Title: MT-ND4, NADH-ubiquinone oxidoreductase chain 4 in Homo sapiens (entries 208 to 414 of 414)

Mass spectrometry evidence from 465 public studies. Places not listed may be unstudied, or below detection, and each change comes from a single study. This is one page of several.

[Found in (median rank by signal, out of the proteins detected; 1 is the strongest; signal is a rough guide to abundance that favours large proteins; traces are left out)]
- A549 cells (Homo sapiens with Influenza B virus)  rank 3300 of 5300 (1 study)
- HPNE cells  rank 3200 of 4900 (1 study)
- pluripotent stem cells  rank 3400 of 5600 (1 study)
- monocyte-derived macrophages  rank 3400 of 5700 (4 studies, 3000 to 3600)
- Capan-2 cells  rank 3200 of 4900 (1 study)
- KG-1 cells  rank 3500 of 6000 (1 study)
- Burkitt lymphoma tumor  rank 3200 of 4900 (1 study)
- HCCLM3 cells  rank 3500 of 5800 (1 study)
- dermal microvascular endothelial cells  rank 3700 of 6500 (1 study)
- MM.1S cells  rank 3700 of 6400 (4 studies, 2700 to 5500)
- UM-UC-3 cells  rank 3300 of 5200 (1 study)
- SIG-M5 cells  rank 3500 of 5800 (1 study)
- colorectal tumor  rank 4600 of 10000 (1 study)
- iPSC-derived myoblasts  rank 3500 of 5700 (1 study)
- HUVEC  rank 4000 of 7500 (4 studies, 3200 to 5100)
- BT-549 cells  rank 3900 of 7000 (1 study)
- urinary bladder  rank 3200 of 4600 (1 study)
- HPAC cells  rank 3700 of 6100 (1 study)
- A549 cells (Homo sapiens with Simian adenovirus Y25 with Severe acute respiratory syndrome coronavirus 2)  rank 3700 of 6400 (1 study)
- medulloblastoma tumor  rank 4300 of 8300 (1 study)
- SK-MEL-147 cells  rank 4200 of 8000 (1 study)
- colon goblet cells  rank 3900 of 6800 (1 study)
- NB4 cells  rank 3600 of 6000 (1 study)
- jejunal enteroids  rank 3900 of 6700 (1 study)
- Calu-3 cells (Homo sapiens with Severe acute respiratory syndrome coronavirus 2)  rank 4100 of 7400 (3 studies, 2600 to 5100)
- esophagus  rank 3600 of 5800 (3 studies, 940 to 3700)
- HPAF-II cells  rank 3300 of 4900 (1 study)
- head and neck squamous cell carcinoma tumor  rank 4500 of 9200 (1 study)
- PANC-1 cells  rank 4100 of 7600 (2 studies, 2900 to 5400)
- HT-29 cells  rank 4300 of 8300 (4 studies, 640 to 4900)
- SK-MEL-28 cells  rank 5000 of 11000 (1 study)
- SD-1 cells  rank 3600 of 5700 (1 study)
- SH-SY5Y cells  rank 4300 of 8000 (6 studies, 2600 to 5900)
- kidney tubulointerstitium  rank 4000 of 6800 (1 study)
- HFF-1 cells (Homo sapiens with Human betaherpesvirus 5)  rank 3500 of 5100 (1 study)
- U251 cells  rank 3600 of 5400 (1 study)
- KG-1a cells  rank 3800 of 6000 (1 study)
- MDA-MB-468 cells  rank 5100 of 11000 (1 study)
- memory T cells  rank 3700 of 5500 (1 study)
- embryonic stem cells  rank 4400 of 8100 (2 studies, 2600 to 6200)
- 2-cell embryo  rank 3900 of 6100 (1 study)
- breast tumor  rank 4100 of 6700 (1 study)
- A549-ACE2 cells (Homo sapiens with Severe acute respiratory syndrome-related coronavirus)  rank 3800 of 5700 (1 study)
- SET-2 cells  rank 3800 of 5900 (1 study)
- pancreatic cancer cells  rank 3900 of 6300 (1 study)
- medulloblastoma  rank 4500 of 7700 (2 studies, 4200 to 4700)
- SK-MEL-2 cells  rank 4100 of 6600 (1 study)
- DKFZ-BT66 cells  rank 3900 of 5700 (1 study)
- SK-N-BE(2) cells (Homo sapiens with Human alphaherpesvirus 3)  rank 3800 of 5600 (1 study)
- melanoma  rank 4400 of 7300 (1 study)
- Calu-3 cells  rank 4500 of 7400 (2 studies, 3900 to 5100)
- peripheral blood AML blasts  rank 3900 of 5500 (1 study)
- pericytes  rank 4200 of 6500 (1 study)
- GAMG cells  rank 4200 of 6600 (1 study)
- LS180 cells  rank 5500 of 11000 (1 study)
- colon organoids  rank 4600 of 7500 (1 study)
- iPSC-derived endothelial cells  rank 4400 of 6700 (1 study)
- iPSC-derived astrocytes (Homo sapiens with JC polyomavirus)  rank 4600 of 7600 (1 study)
- Kasumi-1 cells  rank 4100 of 5900 (1 study)
- Mono-Mac-6 cells  rank 4100 of 6000 (1 study)
- MelJuSo cells  rank 4400 of 6700 (1 study)
- OCI-AML3 cells  rank 4200 of 6000 (1 study)
- cancer cell lines  rank 4400 of 6600 (1 study)
- LS1034 cells  rank 4800 of 7900 (1 study)
- prefrontal cortex  rank 5000 of 8500 (1 study)
- endothelial colony forming cells  rank 5000 of 8300 (1 study)
- placenta barrier model  rank 4600 of 7000 (1 study)
- proximal tubular epithelial cells  rank 4400 of 6400 (1 study)
- RKO cells  rank 4800 of 7300 (2 studies, 4400 to 5200)
- HT-1080 cells  rank 5100 of 8200 (3 studies, 3300 to 5500)
- white matter  rank 4700 of 6900 (1 study)
- TT cells  rank 5100 of 8100 (1 study)
- synovial membrane  rank 4800 of 7000 (1 study)
- Ewing sarcoma cells  rank 4900 of 7300 (1 study)
- IMR-90 cells  rank 5000 of 7500 (1 study)
- iPSC-derived neuronal cells  rank 5100 of 7600 (1 study)
- A549 cells (Homo sapiens with Influenza A virus)  rank 5600 of 8800 (2 studies, 5300 to 5900)
- pancreatic tumor  rank 5200 of 7600 (1 study)
- iPSC-derived neural cells  rank 5800 of 8300 (1 study)
- lung  rank 6000 of 8800 (1 study)

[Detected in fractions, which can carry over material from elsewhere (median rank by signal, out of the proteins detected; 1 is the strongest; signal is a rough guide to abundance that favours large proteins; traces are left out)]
- dermal fibroblasts, extracellular matrix  rank 170 of 1400 (1 study)
- brain white matter, myelin  rank 340 of 4600 (1 study)
- induced pluripotent stem cells, mitochondria-enriched membranes  rank 320 of 3300 (1 study)
- lung adenocarcinoma cell lines, membranes  rank 300 of 2200 (1 study)
- skeletal muscle, mitochondria-enriched fraction  rank 220 of 1100 (1 study)
- cerebral cortex, sarkosyl-insoluble fraction  rank 280 of 1800 (1 study)
- P493-6 cells, membranes  rank 390 of 2700 (1 study)
- HEK293T cells, mitochondria  rank 420 of 2900 (1 study)
- angular gyrus, Sarkosyl-soluble fraction  rank 740 of 4000 (1 study)
- retina, RIPA buffer extract  rank 830 of 4600 (1 study)
- Kelly cells, plasma membrane  rank 780 of 3400 (1 study)
- HCT116 cells, mitochondria  rank 700 of 2700 (1 study)
- U2OS cells, mitochondrial membranes  rank 890 of 3600 (1 study)
- SK-N-AS cells, plasma membrane  rank 990 of 4400 (1 study)
- HEK293F cells, microsomes  rank 890 of 3500 (1 study)
- SK-N-BE(2)-C cells, plasma membrane  rank 1100 of 4900 (1 study)
- MM.1S cells, cell surface  rank 830 of 2900 (1 study)
- NLF cells, plasma membrane  rank 1100 of 4300 (1 study)
- neuroblastoma xenograft, plasma membrane  rank 1100 of 4200 (1 study)
- HEK293 cells, mitochondria  rank 1500 of 7000 (2 studies, 1200 to 1800)
- IMR-5 cells, plasma membrane  rank 1300 of 4500 (1 study)
- NB-EBC1 cells, plasma membrane  rank 1500 of 5000 (1 study)

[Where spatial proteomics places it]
- mitochondrion  U2OS cells, NCI-H1975 cells, NCI-H727 cells, SGBS adipocytes, iNeurons

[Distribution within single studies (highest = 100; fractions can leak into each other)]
- hepatocytes 100, Kupffer cells 37, hepatic stellate cells 21, liver sinusoidal endothelial cells 19
- HL-60 cells 100, OCI-AML5 cells 61, EOL-1 cells 57, MOLM-13 cells 56, down to UT-7 cells 20
- pelvis 100, skull 51, vertebra 48
- SNU-387 cells 100, SNU-182 cells 78, HLE cells 74, PH5CH hepatocytes 66, down to PLC/PRF/5 cells 46
- SK-MEL-2 cells 100, Jurkat cells 95, K562 cells 82, BLM cells 81, down to LPS141 cells 21
- SNU-387 cells 100, PH5CM-LTb1 cells 85, SNU-182 cells 78, HLE cells 74, down to PLC/PRF/5 cells 47
- fractions of MDA-MB-231 cells: motile vesicles 100, blebbisomes 71, large extracellular vesicles 43

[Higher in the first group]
- human A375 melanoma cells | riboflavin-deficient vs 1 µM riboflavin medium, 144 h | 1.6× (n=5)
- human A549-ACE2 cells | tubercidin vs DMSO, SARS-CoV-2 infected | 1.5× (n=4)
- human ASC/TERT1 adipose-derived mesenchymal stem cells carrying an empty vector | osteogenic induction for 14 days vs growth medium (day 0), mock control cells | quantified only in mock day 14 (n=3)
- human bone marrow-derived mesenchymal stromal cells expanded in culture | adipogenic differentiation (14 days) vs undifferentiated | 4.4× (n=5)
- 10-week cortical organoids differentiated from human induced pluripotent stem cells vs human induced pluripotent stem cells (UCLiOO017-A-1 line) | cortical organoids (IDMA medium) vs undifferentiated iPSCs | quantified only in IDMA organoid (n=3)
- 10-week cortical organoids differentiated from human induced pluripotent stem cells vs human induced pluripotent stem cells (UCLiOO017-A-1 line) | cortical organoids (BrainPhys medium) vs undifferentiated iPSCs | quantified only in BrainPhys organoid (n=3)
- adipocytes differentiated in culture from stromal vascular fraction cells of human subcutaneous adipose tissue | rosiglitazone vs solvent control | 2.2× (n=7)
- human HEK293 cells | alternative oxidase expression vs none, in COX4I1/COX4I2 knockout cells | 3.5× (n=3, technical repeats)
- human HEK293 cells | alternative oxidase expression vs none, in COX6B1 knockout cells | 3× (n=3, technical repeats)
- human HEK293 cells | MFN2-FLAG re-expression vs MFN2 knockout | 1.8× (n=5)
- human HEK293 cells | AOX expression in COX6B1 knockout vs COX6B1 knockout | 3× (n=3)
- human HMC3 microglial cells | narciclasine (24 h) vs DMSO | 2.1× (n=3)
- human HMC3 microglial cells | Torin2 (24 h) vs DMSO | 2.2× (n=3)
- human HT-1080 fibrosarcoma cells | RSL3 vs vehicle (DMSO) | 1.4× (n=3)
- NP-40-insoluble fraction of human IMR90 lung fibroblasts | replicative senescent vs proliferative | 1.7× (n=4)
- NP-40-insoluble fraction of human IMR90 lung fibroblasts | replicative senescent vs proliferative, both ATP-supplemented | 2.1× (n=4)
- human hiPSC-derived Ngn2-induced neurons vs human hiPSCs | Ngn2-induced neurons (18 days) vs hiPSCs | 54× (n=2)
- H9 human embryonic stem cells differentiating into induced neurons by NGN2 induction | day 1 vs day 0 of neuronal differentiation | 1.4× (n=2)
- H9 human embryonic stem cells differentiating into induced neurons by NGN2 induction | day 2 vs day 0 of neuronal differentiation | 1.6× (n=2)
- H9 human embryonic stem cells differentiating into induced neurons by NGN2 induction | day 4 vs day 0 of neuronal differentiation | 1.7× (n=2)
- H9 human embryonic stem cells differentiating into induced neurons by NGN2 induction | day 6 vs day 0 of neuronal differentiation | 2× (n=2); this study has 3 more such comparisons
- human iPSC-derived NGN2-induced glial-free excitatory neurons (igNeurons) differentiated from iPSCs | 9 days of differentiation vs undifferentiated iPSCs | 2.3× (n=3)
- human iPSC-derived NGN2-induced glial-free excitatory neurons (igNeurons) differentiated from iPSCs | day 40 neurons vs undifferentiated iPSCs | 4.9× (n=3)
- human iPSC-derived cells carrying doxycycline-inducible NGN2, cultured feeder-free | day 7 of neuronal induction vs undifferentiated iPSCs | 1.8× (n=3)
- human iPSC-derived cells carrying doxycycline-inducible NGN2, cultured feeder-free | day 14 of neuronal induction vs undifferentiated iPSCs | 2.4× (n=3)
- human induced pluripotent stem cells differentiated into keratinocytes in culture | day 17 of differentiation vs day 0 | 1.9× (n=5)
- human K562 cells with SNORD127 gene inactivated | PMA vs untreated, in SNORD127-inactivated cells | 2.6× (n=3)
- human K562 cells with SNORD91A gene inactivated | PMA vs untreated, in SNORD91A-inactivated cells | 1.9× (n=4)
- human LNCaP prostate cancer cells vs human RWPE-1 benign prostate epithelial cells | LNCaP prostate cancer cells vs benign RWPE-1 cells, both in MEM | 2.3× (n=3)
- human MDA-MB-231 breast cancer cells | palbociclib (7 days) vs DMSO, in serum-containing medium | 1.3× (n=2)
- primary human myotubes differentiated in culture from skeletal muscle myoblasts in serum-free medium | IGF1 supplementation vs none, day 7 of differentiation | 1.6× (n=4)
- primary human myotubes differentiated in culture from skeletal muscle myoblasts in serum-free medium | IGF1 supplementation vs none, day 8 of differentiation | 2× (n=4)
- primary human myotubes differentiated in culture from skeletal muscle myoblasts in serum-free medium | IGF1 supplementation vs none, day 9 of differentiation | 1.9× (n=4)
- primary human myotubes differentiated in culture from skeletal muscle myoblasts in serum-free medium | IGF1 supplementation vs none, day 10 of differentiation | 1.8× (n=4)
- human PANC-1 pancreatic cancer cells | RMC-7977 (168 h) vs DMSO | 2.1× (n=3)
- primary human retinal endothelial cells | miR-143 mimic vs scrambled control miRNA | 1.7× (n=4)
- human RWPE-1 benign prostate epithelial cells | KSFM vs MEM culture medium in RWPE-1 cells | 1.5× (n=3)
- vastus lateralis skeletal muscle of adult men | long-term endurance training vs untrained, in men | 1.4× (n=9)
- vastus lateralis skeletal muscle of adult women | long-term endurance training vs untrained, in women | 1.5× (n=8)
- human SW1222 colorectal cancer cells | hypoxia vs normoxia, both at pH 7.4 | 2.6× (n=3)
- PMA-differentiated human THP-1 macrophages vs human THP-1 cells | PMA-differentiated M0 macrophages vs undifferentiated THP-1 monocytes | 2.3× (n=3)

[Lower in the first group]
- human A549 lung adenocarcinoma cells pre-treated with interferon alpha | RTCB knockout vs non-targeting control, both pre-treated with interferon alpha | 2.5× (n=4)
- adrenal gland tissue from children | adrenocortical tumour vs normal adrenal tissue | 1.6× (n=32)
- differentiated polarized monolayers of human ARPE-19 cells | LPS (24 h) vs untreated | 1.3× (n=3)
- primary human brain astrocytes cultured from healthy cortical tissue | SARS-CoV-2 infection vs mock | 1.5× (n=3)
- primary human brain astrocytes cultured from healthy cortical tissue | HIV-1 and SARS-CoV-2 co-infection vs mock | 1.5× (n=3)
- chromatin fraction of human BLaER1 cells | 24 h after induction vs uninduced, both DMSO vehicle | 1.9× (n=3)
- engineered cardiac microtissues from human embryonic stem cell-derived cardiomyocytes and fibroblasts | hESC-macrophage engraftment vs no macrophages, day 3 | 1.9× (n=7)
- brain microvessels isolated from post-mortem human cortex | development group (neonates and infants) vs children and adults | 2.1× (n=10)
- colon tissue from colorectal cancer patients | colorectal cancer tumor vs adjacent normal tissue | 1.6× (n=45)
- human CRL-1620 brain cancer cells | Plasmax vs DMEM culture medium | 2.2× (n=3)
- human HEK293 cells | MFN2 knockout vs wild type | 2.1× (n=5)
- human HEK293 cells | COX6B1 knockout vs wild type | 4.1× (n=3)
- human HEK293 cells | SDHA knockout vs control | 3.2× (n=3)
- human HEK293T cells | NDUFA8 knockout vs wild type | 1.5× (n=3)
- human HEK293T cells | NDUFB10 knockout vs wild type | 13× (n=3)
- human HT-29 colorectal adenocarcinoma cells | 25 µM mitragynine (24 h) vs DMSO vehicle | 1.9× (n=5)
- human HT-29 colorectal adenocarcinoma cells | 50 µM mitragynine (24 h) vs DMSO vehicle | 2.3× (n=5)
- proliferative early-passage human IMR90 lung fibroblasts | hydrogen peroxide (2 h, lysed 24 h later) vs untreated | 1.6× (n=3)
- human induced pluripotent stem cells 201B7 vs human dermal fibroblasts HDF1388 in culture | iPSC 201B7 vs parental dermal fibroblasts | 1.6× (n=3)
- human JeKo-1 mantle cell lymphoma cells with CRISPR activation | CTL019 CAR-T cells (3 days) vs no CAR-T cells, non-targeting control | 3.9× (n=3)
- lysosomes isolated by Lyso-IP from human K562 CRISPRi cells (total lysosomal extract) | MYLIP knockdown vs non-targeting control | 1.6× (n=3)
- liver tissue from patients with hepatocellular carcinoma | hepatocellular carcinoma tumor vs adjacent non-tumor tissue | 2.2× (n=124)
- membrane proteins from human lung adenocarcinoma cell lines | CL1-5 cell line vs CL1-0 cell line | 2.3× (n=3)
- monocyte-derived myeloid cells from healthy human blood donors vs monocytes from healthy human blood donors | M1 macrophages vs monocytes | quantified only in Monocytes (n=3)
- human MDA-MB-231 triple-negative breast cancer cells | TR-57 (150 nM, 48 h) vs DMSO vehicle | 2.1× (n=11)
- human SH-SY5Y neuroblastoma cells | retinoic acid (7 days) vs vehicle | quantified only in vehicle 7 d (n=3)
- human SH-SY5Y neuroblastoma cells | differentiated vs undifferentiated, wild type | quantified only in Undiff WT (n=3)
- human SH-SY5Y neuroblastoma cells | differentiation for 10 days vs undifferentiated, wild type | 2.5× (n=3)
- human SKOV3-IP1 ovarian cancer cells | 500 nM decitabine vs untreated | quantified only in control (n=3)
- human SUM159 breast cancer cells | MZ1-resistant vs parental | 2.9× (n=4)
- human U251 glioblastoma cells under continuous temozolomide treatment | temozolomide for 21 days vs untreated | 2.8× (n=5)
- human UM-Chor1 chordoma cells expressing Cas9 | TBXT-inhibiting DARPin D4 vs control DARPin E3_5, both with IGFBP3 knockout | 2.2× (n=3)

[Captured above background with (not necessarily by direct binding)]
- anti-FLAG pull-downs from human cultured cells | TMEM126A-Flag pull-down vs wild-type control, digitonin | quantified only in TMEM126A-Flag Dig (n=3)
- streptavidin pull-downs of mitochondrial fractions from human cultured cells expressing TurboID (BF) fusions | NDUFA9 pull-down vs mitochondrial-targeted control, empty vector, DMSO | 5.3× (n=3)
- GFP-Trap pull-downs from human HEK293T cells transiently expressing split-Venus constructs | ARL6IP1-FAM134B heterodimer (V1-ARL6IP1/V2-FAM134B) pull-down vs Venus control | quantified only in Heterodimer (n=3)
- Strep/FLAG-tag pull-downs from human HEK293T cells | LCA5 pull-down vs RAF1 control pull-down, in TTC30A/B double knockout cells | quantified only in double-KO LCA5 (n=4)
- anti-His pull-downs from human HEK293T Flp-In T-REx cells after DSP cross-linking and digitonin lysis | AFG3L2-His pull-down vs cells without His-tagged bait | 9.4× (n=4)
- anti-His pull-downs from human HEK293T Flp-In T-REx cells after DSP cross-linking and digitonin lysis | AFG3L2 E408Q-His pull-down vs cells without His-tagged bait | 5.5× (n=4)
- streptavidin pull-downs of biotinylated proteins from human HEK293 T-REx cells expressing miniTurboID-V5 | PRICKLE2 miniTurboID vs miniTurboID alone | 4.3× (n=5)
- streptavidin pull-downs of biotinylated proteins from human HEK293 T-REx cells expressing miniTurboID-V5 | PRICKLE3 miniTurboID vs miniTurboID alone | 4.9× (n=5)
- human Group 3 medulloblastoma cells | NDP52 IP vs control IP, both irradiated | 2.5× (n=3)
- streptavidin pull-downs from human RAMOS cells labelled in cells with an alkyne probe | probe 12 pull-down vs DMSO | quantified only in acrylamide probe 12 (n=3)
- anti-GFP pull-downs from human U2OS cells | GFP-FAM134B pull-down vs GFP alone | quantified only in FAM134B DMSO (n=3)
- anti-Cav-1 pull-downs from human XG-21 myeloma cells vs anti-IgG isotype control pull-downs from human XG-21 myeloma cells | Cav-1 pull-down vs IgG isotype control pull-down | quantified only in Cav-1 IP (n=5)

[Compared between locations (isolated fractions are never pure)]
- extracellular vesicles isolated by density gradient from postmortem brain tissue of individuals with Alzheimer's disease | density fraction 4 (endo-lysosomal-enriched EVs) vs fraction 1 (plasma membrane-enriched EVs) | 3× higher (n=8)
- extracellular vesicles isolated by density gradient from postmortem brain tissue of individuals with Alzheimer's disease | density fraction 7 (mitochondria-enriched EVs) vs fraction 4 (endo-lysosomal-enriched EVs) | 8.5× higher (n=8)
- extracellular vesicles isolated by density gradient from postmortem brain tissue of individuals with Alzheimer's disease | density fraction 8 vs fraction 1 | 52× higher (n=5)
- Homo sapiens CD4+ T cells | membrane/organelle fraction vs cytosol, resting cells | 3.3× higher (n=3)
- cortical brain tissue of healthy adult humans | isolated cerebral vessels vs bulk cortical tissue | 4.1× higher (n=4)
- Homo sapiens HEK293F cells | nuclear fraction vs cytoplasmic fraction | 6.9× higher (n=4)
- Homo sapiens | hepatic stellate cells vs hepatocytes | 4.5× lower (n=3)
- Homo sapiens | HUVECs vs iPSCs | 2.2× higher (n=3)
- Homo sapiens | liver sinusoidal endothelial cells vs hepatocytes | 5.3× lower (n=3)
- extracellular vesicles from human MDA-MB-231 breast cancer cells | MoVes vs small EVs | quantified only in MoVes (n=3)
- Homo sapiens | skull vs pelvis | 2× lower (n=15)
- laser-microdissected formalin-fixed post-mortem human brain tissue | white matter vs cortex in control brain | 2.8× lower (n=3)